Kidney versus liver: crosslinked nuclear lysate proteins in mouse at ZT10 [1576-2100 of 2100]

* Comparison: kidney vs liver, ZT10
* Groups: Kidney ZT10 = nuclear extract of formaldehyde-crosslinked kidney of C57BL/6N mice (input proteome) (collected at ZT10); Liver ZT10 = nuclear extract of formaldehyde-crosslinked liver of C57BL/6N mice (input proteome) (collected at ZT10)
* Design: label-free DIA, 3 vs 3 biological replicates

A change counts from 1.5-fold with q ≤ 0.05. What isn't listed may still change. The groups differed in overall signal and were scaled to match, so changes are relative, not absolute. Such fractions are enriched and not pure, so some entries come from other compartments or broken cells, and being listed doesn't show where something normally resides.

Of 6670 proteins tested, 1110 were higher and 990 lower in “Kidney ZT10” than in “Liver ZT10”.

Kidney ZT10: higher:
* Rpusd4; 2.2×, 3/3 agree
* Pxk; 2.2×, 3/3 agree
* Stxbp2; 2.2×, 3/3 agree
* Vps8; 2.2×, 3/3 agree
* Ercc4; 2.2×, 3/3 agree
* Plcg2; 2.2×, 3/3 agree
* Kif3b; 2.2×, 3/3 agree
* Lmo7; 2.2×, 3/3 agree
* Dock6; 2.2×, 3/3 agree
* Atp5pb; 2.2×, 3/3 agree
* Galnt2; 2.2×, 3/3 agree
* Atp2b1; 2.2×, 3/3 agree
* Slc25a12; 2.2×, 3/3 agree
* Ccdc90b; 2.2×, 3/3 agree
* Pals1; 2.2×, 3/3 agree
* Acmsd; 2.2×, 3/3 agree
* Mpc1; 2.2×, 3/3 agree
* Acad10; 2.2×, 3/3 agree
* Anxa3; 2.2×, 3/3 agree
* Hdac7; 2.2×, 3/3 agree
* Dync1li1; 2.2×, 3/3 agree
* Kat7; 2.2×, 3/3 agree
* Mapkapk3; 2.2×, 3/3 agree
* Git1; 2.2×, 3/3 agree
* Tpd52; 2.2×, 3/3 agree
* Gpx4; 2.2×, 3/3 agree
* Xpo5; 2.2×, 3/3 agree
* Entpd5; 2.2×, 3/3 agree
* Myo7a; 2.2×, 3/3 agree
* Znf22; 2.2×, 3/3 agree
* Gpr107; 2.2×, 3/3 agree
* Ca2; 2.2×, 3/3 agree
* Ctc1; 2.2×, 3/3 agree
* Serpinb9; 2.1×, 3/3 agree
* Wars2; 2.1×, 3/3 agree
* Bltp2; 2.1×, 3/3 agree
* Map1s; 2.1×, 3/3 agree
* Rab5c; 2.1×, 3/3 agree
* Mtfmt; 2.1×, 3/3 agree
* Prkci; 2.1×, 3/3 agree
* Plscr3; 2.1×, 3/3 agree
* Zfyve16; 2.1×, 3/3 agree
* Trappc6b; 2.1×, 3/3 agree
* Trim2; 2.1×, 3/3 agree
* Akap10; 2.1×, 3/3 agree
* Abca3; 2.1×, 3/3 agree
* Pdp2; 2.1×, 3/3 agree
* Apoo; 2.1×, 3/3 agree
* Snx18; 2.1×, 3/3 agree
* Fhod1; 2.1×, 3/3 agree
* Dst; 2.1×, 3/3 agree
* Nckap1l; 2.1×, 3/3 agree
* Ndufa10; 2.1×, 3/3 agree
* L2hgdh; 2.1×, 3/3 agree
* Tmlhe; 2.1×, 3/3 agree
* Trim3; 2.1×, 3/3 agree
* Cavin1; 2.1×, 3/3 agree
* Col14a1; 2.1×, 3/3 agree
* Fahd2a; 2.1×, 3/3 agree
* Fibp; 2.1×, 3/3 agree
* Wdr20; 2.1×, 3/3 agree
* Anxa11; 2.1×, 3/3 agree
* Extl3; 2.1×, 3/3 agree
* Ctps2; 2.1×, 3/3 agree
* Adam17; 2.1×, 3/3 agree
* Ndufa5; 2.1×, 3/3 agree
* Capn2; 2.1×, 3/3 agree
* F8a1; 2.1×, 3/3 agree
* Bmpr2; 2.1×, 3/3 agree
* Thop1; 2.1×, 3/3 agree
* Pdhb; 2.1×, 3/3 agree
* Prdx5; 2.1×, 3/3 agree
* Pank1; 2.1×, 3/3 agree
* Suz12; 2.1×, 3/3 agree
* Actr1b; 2.1×, 3/3 agree
* Sult1d1; 2.1×, 3/3 agree
* Mapre1; 2.1×, 3/3 agree
* Agpat3; 2.1×, 3/3 agree
* Rac1; 2.1×, 3/3 agree
* Msn; 2.1×, 3/3 agree
* Stxbp1; 2×, 3/3 agree
* Tbc1d4; 2×, 3/3 agree
* Col6a3; 2×, 3/3 agree
* Cox6c; 2×, 3/3 agree
* Samm50; 2×, 3/3 agree
* Cyth2; 2×, 3/3 agree
* Cpa3; 2×, 3/3 agree
* Rabgap1l; 2×, 3/3 agree
* Vnn1; 2×, 3/3 agree
* Pfkfb2; 2×, 3/3 agree
* Aida; 2×, 3/3 agree
* Clic4; 2×, 3/3 agree
* Gpi; 2×, 3/3 agree
* Pogz; 2×, 3/3 agree
* Eno4; 2×, 3/3 agree
* Htt; 2×, 3/3 agree
* Pank4; 2×, 3/3 agree
* Kif5b; 2×, 3/3 agree
* Dguok; 2×, 3/3 agree
* Mapk3; 2×, 3/3 agree
* Inpp5f; 2×, 3/3 agree
* Col6a2; 2×, 3/3 agree
* Prmt5; 2×, 3/3 agree
* Tmed7; 2×, 3/3 agree
* Plpp6; 2×, 3/3 agree
* Atp5f1e; 2×, 3/3 agree
* Cbl; 2×, 3/3 agree
* Pdk2; 2×, 3/3 agree
* Entpd1; 2×, 3/3 agree
* Cmpk2; 2×, 3/3 agree
* Ppp1r9b; 2×, 3/3 agree
* Crk; 2×, 3/3 agree
* Slc30a9; 2×, 3/3 agree
* Tmx4; 2×, 3/3 agree
* Rtkn2; 2×, 3/3 agree
* Cdk18; 2×, 3/3 agree
* Tomm20; 2×, 3/3 agree
* Nbn; 2×, 3/3 agree
* Kdm2a; 2×, 3/3 agree
* Snta1; 2×, 3/3 agree
* Col6a1; 2×, 3/3 agree
* Rab2a; 2×, 3/3 agree
* Pigo; 2×, 3/3 agree
* Plekhf2; 2×, 3/3 agree
* Ndrg3; 1.9×, 3/3 agree
* Rabepk; 1.9×, 3/3 agree
* Mtg1; 1.9×, 3/3 agree
* Krt20; 1.9×, 3/3 agree
* Trappc2; 1.9×, 3/3 agree
* Pld3; 1.9×, 3/3 agree
* Sccpdh; 1.9×, 3/3 agree
* Arl6ip1; 1.9×, 3/3 agree
* Maz; 1.9×, 3/3 agree
* H2-Ab1; 1.9×, 3/3 agree
* Get3; 1.9×, 3/3 agree
* Mecp2; 1.9×, 3/3 agree
* Nme3; 1.9×, 3/3 agree
* Anks1a; 1.9×, 3/3 agree
* Alg1; 1.9×, 3/3 agree
* Wdr6; 1.9×, 3/3 agree
* Tmem43; 1.9×, 3/3 agree
* Uck1; 1.9×, 3/3 agree
* Lyz1; 1.9×, 3/3 agree
* Arhgef18; 1.9×, 3/3 agree
* Adss2; 1.9×, 3/3 agree
* Gsk3a; 1.9×, 3/3 agree
* Get4; 1.9×, 3/3 agree
* Aldoa; 1.9×, 3/3 agree
* Exoc8; 1.9×, 3/3 agree
* Frmd8; 1.9×, 3/3 agree
* Stk25; 1.9×, 3/3 agree
* Blmh; 1.9×, 3/3 agree
* Arhgef7; 1.9×, 3/3 agree
* Trmt61a; 1.9×, 3/3 agree
* Ndufs2; 1.9×, 3/3 agree
* Rad21; 1.9×, 3/3 agree
* Pkn1; 1.9×, 3/3 agree
* Dglucy; 1.9×, 3/3 agree
* Atp2c1; 1.9×, 3/3 agree
* Sfxn1; 1.9×, 3/3 agree
* Lims1; 1.9×, 3/3 agree
* Ndufv1; 1.9×, 3/3 agree
* Me2; 1.9×, 3/3 agree
* Alg5; 1.9×, 3/3 agree
* Pdha1; 1.9×, 3/3 agree
* Ndufb5; 1.9×, 3/3 agree
* Ankrd44; 1.8×, 3/3 agree
* Iba57; 1.8×, 3/3 agree
* Ndufs3; 1.8×, 3/3 agree
* Bnip2; 1.8×, 3/3 agree
* Igf2bp2; 1.8×, 3/3 agree
* Ncoa5; 1.8×, 3/3 agree
* Mlec; 1.8×, 3/3 agree
* Mtx2; 1.8×, 3/3 agree
* Dld; 1.8×, 3/3 agree
* Sbf2; 1.8×, 3/3 agree
* Exoc1; 1.8×, 3/3 agree
* QNG1; 1.8×, 3/3 agree
* Igf2r; 1.8×, 3/3 agree
* Rufy1; 1.8×, 3/3 agree
* Fars2; 1.8×, 3/3 agree
* Rnpep; 1.8×, 3/3 agree
* Dctn1; 1.8×, 3/3 agree
* Kansl2; 1.8×, 3/3 agree
* Pgm2l1; 1.8×, 3/3 agree
* Virma; 1.8×, 3/3 agree
* Serpinf1; 1.8×, 3/3 agree
* Dynll2; 1.8×, 3/3 agree
* Egln1; 1.8×, 3/3 agree
* Lamtor3; 1.8×, 3/3 agree
* Xylb; 1.8×, 3/3 agree
* Ndufaf7; 1.8×, 3/3 agree
* Echdc2; 1.8×, 3/3 agree
* Cndp2; 1.8×, 3/3 agree
* Ndufs1; 1.8×, 3/3 agree
* Wdr5; 1.8×, 3/3 agree
* Uba3; 1.8×, 3/3 agree
* Uqcr10; 1.8×, 3/3 agree
* Oxnad1; 1.8×, 3/3 agree
* Bcr; 1.8×, 3/3 agree
* Pik3c2a; 1.8×, 3/3 agree
* Ran; 1.8×, 3/3 agree
* Hook1; 1.8×, 3/3 agree
* Hs2st1; 1.8×, 3/3 agree
* Ctsa; 1.8×, 3/3 agree
* Acsf3; 1.8×, 3/3 agree
* Tomm40; 1.8×, 3/3 agree
* Gtpbp10; 1.8×, 3/3 agree
* Ilk; 1.8×, 3/3 agree
* Pip5k1c; 1.8×, 3/3 agree
* Uqcrfs1; 1.7×, 3/3 agree
* Camk2d; 1.7×, 3/3 agree
* Immt; 1.7×, 3/3 agree
* Nsf; 1.7×, 3/3 agree
* Rab1b; 1.7×, 3/3 agree
* Fis1; 1.7×, 3/3 agree
* Rdh14; 1.7×, 3/3 agree
* Actb; 1.7×, 3/3 agree
* Pex11b; 1.7×, 3/3 agree
* Champ1; 1.7×, 3/3 agree
* Atp5f1c; 1.7×, 3/3 agree
* Pdcd10; 1.7×, 3/3 agree
* Strn3; 1.7×, 3/3 agree
* Mtmr3; 1.7×, 3/3 agree
* Rps6ka4; 1.7×, 3/3 agree
* Dync1i2; 1.7×, 3/3 agree
* Mapk1; 1.7×, 3/3 agree
* Eif4g3; 1.7×, 3/3 agree
* H1-2; 1.7×, 3/3 agree
* Bcap29; 1.7×, 3/3 agree
* Lcmt1; 1.7×, 3/3 agree
* Spryd4; 1.7×, 3/3 agree
* Mb21d2; 1.7×, 3/3 agree
* Trappc12; 1.7×, 3/3 agree
* Bcar1; 1.7×, 3/3 agree
* Rab4b; 1.7×, 3/3 agree
* Dtymk; 1.7×, 3/3 agree
* Coro1a; 1.7×, 3/3 agree
* Tmem109; 1.7×, 3/3 agree
* Ptpra; 1.7×, 3/3 agree
* Timm29; 1.7×, 3/3 agree
* Rdh13; 1.7×, 3/3 agree
* Anxa1; 1.7×, 3/3 agree
* Pak4; 1.6×, 3/3 agree
* Acp6; 1.6×, 3/3 agree
* Uqcrc2; 1.6×, 3/3 agree
* Terf2; 1.6×, 3/3 agree
* Hltf; 1.6×, 3/3 agree
* Pgpep1; 1.6×, 3/3 agree
* Appl1; 1.6×, 3/3 agree
* Cs; 1.6×, 3/3 agree
* Ivd; 1.6×, 3/3 agree
* Cpeb4; 1.6×, 3/3 agree
* Clasp2; 1.6×, 3/3 agree
* Ptp4a2; 1.6×, 3/3 agree
* Isoc2b; 1.6×, 3/3 agree
* Tuba4a; 1.6×, 3/3 agree
* Nagk; 1.6×, 3/3 agree
* Ctdspl2; 1.6×, 3/3 agree
* Wdr13; 1.6×, 3/3 agree
* Trim33; 1.6×, 3/3 agree
* Sympk; 1.6×, 3/3 agree
* Ctdp1; 1.6×, 3/3 agree
* Ash2l; 1.6×, 3/3 agree
* Rnf2; 1.6×, 3/3 agree
* Tor1b; 1.6×, 3/3 agree
* Snx9; 1.6×, 3/3 agree
* Acap2; 1.6×, 3/3 agree
* Tmx3; 1.6×, 3/3 agree
* Tbcb; 1.6×, 3/3 agree
* Lama4; 1.6×, 3/3 agree
* Ctcf; 1.6×, 3/3 agree
* Epb41; 1.6×, 3/3 agree
* Septin8; 1.6×, 3/3 agree
* Pde6d; 1.6×, 3/3 agree
* Pitrm1; 1.6×, 3/3 agree
* Arvcf; 1.6×, 3/3 agree
* Nampt; 1.5×, 3/3 agree
* Ptpa; 1.5×, 3/3 agree
* Nisch; 1.5×, 3/3 agree
* Cab39; 1.5×, 3/3 agree
* H2bc18; 1.5×, 3/3 agree
* Ppp1ca; 1.5×, 3/3 agree

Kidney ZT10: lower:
* Dicer1; 2.3×, 3/3 agree
* Ensa; 2.3×, 3/3 agree
* Mix23; 2.3×, 3/3 agree
* Tef; 2.2×, 3/3 agree
* Plec; 2.2×, 3/3 agree
* Nop14; 2.2×, 3/3 agree
* Ufc1; 2.2×, 3/3 agree
* Bnip1; 2.2×, 3/3 agree
* Ctif; 2.2×, 3/3 agree
* Magi1; 2.2×, 3/3 agree
* Rpl12; 2.2×, 3/3 agree
* Srp14; 2.2×, 3/3 agree
* Eef2k; 2.2×, 3/3 agree
* Esf1; 2.2×, 3/3 agree
* Os9; 2.2×, 3/3 agree
* Glyctk; 2.2×, 3/3 agree
* Ttc38; 2.2×, 3/3 agree
* Itih2; 2.2×, 3/3 agree
* Rpl22; 2.2×, 3/3 agree
* Noc2l; 2.2×, 3/3 agree
* Tor1a; 2.2×, 3/3 agree
* Psmc3; 2.2×, 3/3 agree
* Marcks; 2.2×, 3/3 agree
* Erap1; 2.2×, 3/3 agree
* Glud1; 2.2×, 3/3 agree
* Fga; 2.2×, 3/3 agree
* Rpa2; 2.2×, 3/3 agree
* Fndc3a; 2.2×, 3/3 agree
* Eif4h; 2.2×, 3/3 agree
* Rpl36; 2.2×, 3/3 agree
* Amy1; 2.2×, 2/2 agree
* Shc1; 2.2×, 3/3 agree
* Maco1; 2.2×, 3/3 agree
* Tex2; 2.2×, 3/3 agree
* Psma5; 2.2×, 3/3 agree
* Rps18; 2.2×, 3/3 agree
* Ncl; 2.2×, 3/3 agree
* Rpl31; 2.1×, 3/3 agree
* Atf1; 2.1×, 3/3 agree
* Blvrb; 2.1×, 3/3 agree
* Srprb; 2.1×, 3/3 agree
* Eif2ak2; 2.1×, 3/3 agree
* Marchf6; 2.1×, 3/3 agree
* Ces1d; 2.1×, 3/3 agree
* Eif2d; 2.1×, 3/3 agree
* Pcmtd1; 2.1×, 3/3 agree
* Denr; 2.1×, 3/3 agree
* Utp14a; 2.1×, 3/3 agree
* Bet1; 2.1×, 3/3 agree
* Ppm1k; 2.1×, 3/3 agree
* Dnajc21; 2.1×, 3/3 agree
* Myo9b; 2.1×, 3/3 agree
* Tmed5; 2.1×, 3/3 agree
* Rdx; 2.1×, 3/3 agree
* Parp10; 2.1×, 3/3 agree
* Pdia4; 2.1×, 3/3 agree
* Fyco1; 2.1×, 3/3 agree
* Ptrh2; 2.1×, 3/3 agree
* Usp40; 2.1×, 3/3 agree
* Cmbl; 2.1×, 3/3 agree
* Ift81; 2.1×, 3/3 agree
* Ufd1; 2.1×, 3/3 agree
* Il6st; 2.1×, 2/2 agree
* Psma7; 2.1×, 3/3 agree
* Dusp12; 2.1×, 3/3 agree
* Gc; 2.1×, 3/3 agree
* Wdr43; 2.1×, 3/3 agree
* Por; 2.1×, 3/3 agree
* Nfia; 2.1×, 3/3 agree
* Dnajc7; 2×, 3/3 agree
* Psmg4; 2×, 3/3 agree
* Pstpip2; 2×, 3/3 agree
* Mettl26; 2×, 3/3 agree
* Mgll; 2×, 3/3 agree
* Pdia6; 2×, 3/3 agree
* Scly; 2×, 3/3 agree
* Tnrc6b; 2×, 3/3 agree
* Serping1; 2×, 3/3 agree
* Akr1d1; 2×, 3/3 agree
* Rnf213; 2×, 3/3 agree
* Tradd; 2×, 3/3 agree
* Tcof1; 2×, 3/3 agree
* Gsto1; 2×, 3/3 agree
* Alad; 2×, 3/3 agree
* Saraf; 2×, 3/3 agree
* Gphn; 2×, 3/3 agree
* Nemf; 2×, 3/3 agree
* F9; 2×, 3/3 agree
* Ncbp3; 2×, 3/3 agree
* Lcp1; 2×, 3/3 agree
* Rpl11; 2×, 3/3 agree
* Rpl38; 2×, 3/3 agree
* Zfyve1; 2×, 3/3 agree
* Zc3h18; 2×, 3/3 agree
* Oat; 2×, 3/3 agree
* Adss1; 2×, 3/3 agree
* Selenbp1; 1.9×, 3/3 agree
* Synj2bp; 1.9×, 3/3 agree
* Jak1; 1.9×, 3/3 agree
* Vtn; 1.9×, 3/3 agree
* Ociad1; 1.9×, 3/3 agree
* Dhrs11; 1.9×, 3/3 agree
* Arhgap21; 1.9×, 3/3 agree
* Etfdh; 1.9×, 3/3 agree
* Psmc1; 1.9×, 3/3 agree
* Stip1; 1.9×, 3/3 agree
* Lap3; 1.9×, 3/3 agree
* Ctsh; 1.9×, 3/3 agree
* Fech; 1.9×, 3/3 agree
* Nadk; 1.9×, 3/3 agree
* Srrm1; 1.9×, 3/3 agree
* Slc4a1ap; 1.9×, 3/3 agree
* Stat1; 1.9×, 3/3 agree
* Emc8; 1.9×, 3/3 agree
* Ubap2; 1.9×, 3/3 agree
* Atxn2; 1.9×, 3/3 agree
* Hdhd3; 1.9×, 3/3 agree
* Tomm70; 1.9×, 3/3 agree
* Eif5b; 1.9×, 3/3 agree
* Dtd2; 1.9×, 3/3 agree
* Farsa; 1.9×, 3/3 agree
* Emc7; 1.9×, 3/3 agree
* Phyhd1; 1.9×, 3/3 agree
* Hsp90b1; 1.9×, 3/3 agree
* Cd38; 1.9×, 3/3 agree
* C1s1; 1.9×, 3/3 agree
* Akt1s1; 1.9×, 3/3 agree
* Psmd4; 1.9×, 3/3 agree
* Pcbp1; 1.9×, 3/3 agree
* Pitpnm2; 1.9×, 3/3 agree
* Zfyve19; 1.9×, 3/3 agree
* Fdxr; 1.9×, 3/3 agree
* Stim2; 1.9×, 3/3 agree
* Psmb2; 1.9×, 3/3 agree
* Foxl2; 1.9×, 3/3 agree
* Lama1; 1.9×, 3/3 agree
* Ccdc47; 1.8×, 3/3 agree
* Gbp7; 1.8×, 3/3 agree
* Optn; 1.8×, 3/3 agree
* Zbtb7a; 1.8×, 3/3 agree
* Nmral1; 1.8×, 3/3 agree
* Baiap2l1; 1.8×, 3/3 agree
* Psma3; 1.8×, 3/3 agree
* Hdac10; 1.8×, 3/3 agree
* Dnajc3; 1.8×, 3/3 agree
* Bdh1; 1.8×, 3/3 agree
* Eci1; 1.8×, 3/3 agree
* Rps7; 1.8×, 3/3 agree
* Wdtc1; 1.8×, 3/3 agree
* Psmc6; 1.8×, 3/3 agree
* Sephs1; 1.8×, 3/3 agree
* Eif4b; 1.8×, 3/3 agree
* Nubp1; 1.8×, 3/3 agree
* Gar1; 1.8×, 3/3 agree
* Idh1; 1.8×, 3/3 agree
* Rnh1; 1.8×, 3/3 agree
* Dnajc1; 1.8×, 3/3 agree
* Nudt12; 1.8×, 3/3 agree
* Aasdhppt; 1.8×, 3/3 agree
* Rxra; 1.8×, 3/3 agree
* Atg16l1; 1.8×, 3/3 agree
* Spr; 1.8×, 3/3 agree
* Yars1; 1.8×, 3/3 agree
* Vmp1; 1.8×, 3/3 agree
* Sec16a; 1.8×, 3/3 agree
* Gosr2; 1.8×, 3/3 agree
* Nudcd1; 1.8×, 3/3 agree
* Gstm2; 1.8×, 3/3 agree
* Prkra; 1.7×, 3/3 agree
* Nav2; 1.7×, 3/3 agree
* Stoml2; 1.7×, 3/3 agree
* Clcc1; 1.7×, 3/3 agree
* Hadhb; 1.7×, 3/3 agree
* Hspa13; 1.7×, 3/3 agree
* Kpna1; 1.7×, 3/3 agree
* Dcun1d1; 1.7×, 3/3 agree
* Pex26; 1.7×, 3/3 agree
* Zcchc2; 1.7×, 3/3 agree
* Ogfod2; 1.7×, 3/3 agree
* Stx17; 1.7×, 3/3 agree
* Q91Z58 (Uncharacterized protein C6orf132 homolog); 1.7×, 3/3 agree
* Ppib; 1.7×, 3/3 agree
* Ppp1r10; 1.7×, 3/3 agree
* Slain2; 1.7×, 3/3 agree
* Nploc4; 1.7×, 3/3 agree
* Dmd; 1.7×, 3/3 agree
* Fam83h; 1.7×, 3/3 agree
* Utrn; 1.7×, 3/3 agree
* Psme3; 1.7×, 3/3 agree
* Nit2; 1.7×, 3/3 agree
* Coq3; 1.7×, 3/3 agree
* Dock4; 1.7×, 3/3 agree
* Erlec1; 1.7×, 3/3 agree
* Fam234a; 1.7×, 3/3 agree
* Phb1; 1.7×, 3/3 agree
* Sp100; 1.7×, 3/3 agree
* Ola1; 1.7×, 3/3 agree
* Septin9; 1.7×, 3/3 agree
* Gusb; 1.7×, 3/3 agree
* Psmb1; 1.7×, 3/3 agree
* Usp14; 1.6×, 3/3 agree
* Agfg2; 1.6×, 3/3 agree
* Ptprd; 1.6×, 3/3 agree
* Cacul1; 1.6×, 3/3 agree
* Galk1; 1.6×, 3/3 agree
* Ces2c; 1.6×, 3/3 agree
* Itsn1; 1.6×, 3/3 agree
* Mblac2; 1.6×, 3/3 agree
* Asph; 1.6×, 3/3 agree
* Ctnnd1; 1.6×, 3/3 agree
* Ttc17; 1.6×, 3/3 agree
* Dbt; 1.6×, 3/3 agree
* Eif3k; 1.6×, 3/3 agree
* Psmd11; 1.6×, 3/3 agree
* Aldob; 1.6×, 3/3 agree
* Svil; 1.6×, 3/3 agree
* Ube2d3; 1.6×, 3/3 agree
* Ppt1; 1.6×, 3/3 agree
* Cutc; 1.6×, 3/3 agree
* Rangap1; 1.6×, 3/3 agree
* Insr; 1.6×, 3/3 agree
* Irf6; 1.6×, 3/3 agree
* Kpna3; 1.6×, 3/3 agree
* Ehd3; 1.6×, 3/3 agree
* Zfp869; 1.6×, 3/3 agree
* Vcpip1; 1.6×, 3/3 agree
* Anxa7; 1.6×, 3/3 agree
* Tor1aip1; 1.6×, 3/3 agree
* Grhpr; 1.6×, 3/3 agree
* Rbmxl1; 1.6×, 3/3 agree
* Ambp; 1.6×, 3/3 agree
* Stk11; 1.6×, 3/3 agree
* Sar1a; 1.6×, 3/3 agree
* Rbm12; 1.6×, 3/3 agree
* Cpsf6; 1.6×, 3/3 agree
* Smyd5; 1.6×, 3/3 agree
* Etfa; 1.6×, 3/3 agree
* Cdkn2aip; 1.5×, 3/3 agree
* Psmc4; 1.5×, 3/3 agree
* Numb; 1.5×, 3/3 agree
* Pml; 1.5×, 3/3 agree
* Hibch; 1.5×, 3/3 agree